## Ppp1r8 Protein phosphatase 1, regulatory (Inhibitor) subunit 8, Rattus norvegicus

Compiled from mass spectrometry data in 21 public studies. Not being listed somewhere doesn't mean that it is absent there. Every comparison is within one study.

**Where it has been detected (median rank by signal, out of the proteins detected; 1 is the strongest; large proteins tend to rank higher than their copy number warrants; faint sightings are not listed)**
INS-1E cells [rank 1900 of 10000 (1 study)]
heart primordium [rank 1800 of 7200 (1 study)]
R28 cells [rank 1500 of 4200 (1 study)]
thymus [rank 1500 of 3800 (1 study)]
primitive heart tube [rank 2200 of 7100 (1 study)]
INS-1 cells [rank 1900 of 5000 (1 study)]
neurointermediate lobe of pituitary [rank 2900 of 7400 (2 studies, 2300 to 3500)]
NR8383 cells [rank 3100 of 6000 (1 study)]
submandibular gland [rank 2800 of 4700 (1 study)]
cultured neuronal cells [rank 3200 of 6300 (1 study)]
spermatocytes [rank 2700 of 4300 (1 study)]
spermatids [rank 2700 of 4200 (1 study)]
glomerulus [rank 3200 of 6200 (1 study)]
cerebellum molecular layer [rank 3000 of 5100 (1 study)]
bone marrow mesenchymal stromal cells [rank 3700 of 7300 (1 study)]
cortical neurons [rank 3000 of 4700 (1 study)]
testis [rank 3300 of 5600 (1 study)]
atrial cardiomyocytes [rank 3000 of 4400 (1 study)]
Sertoli cells [rank 3000 of 4400 (1 study)]
cardiomyocytes [rank 3400 of 5500 (1 study)]
left atrium [rank 3800 of 5600 (1 study)]
right atrium [rank 3800 of 5700 (1 study)]
kidney tubules [rank 3900 of 5900 (1 study)]
hippocampus [rank 4900 of 8500 (2 studies, 4300 to 5500)]

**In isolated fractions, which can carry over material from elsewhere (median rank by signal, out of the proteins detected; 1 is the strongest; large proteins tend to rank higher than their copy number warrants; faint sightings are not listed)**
INS-1E cells, nucleus [rank 720 of 9300 (1 study)]
INS-1E cells, cytoplasm [rank 1800 of 6800 (1 study)]

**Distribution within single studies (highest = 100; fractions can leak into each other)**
fractions of INS-1E cells: nucleus 100, cytoplasm 19, whole 19, membranes 8

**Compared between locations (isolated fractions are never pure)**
membrane fraction vs total lysate — Rattus norvegicus INS-1E cells — 3-fold lower (n=3)
nucleus vs total lysate — Rattus norvegicus INS-1E cells — 4.9-fold higher (n=3)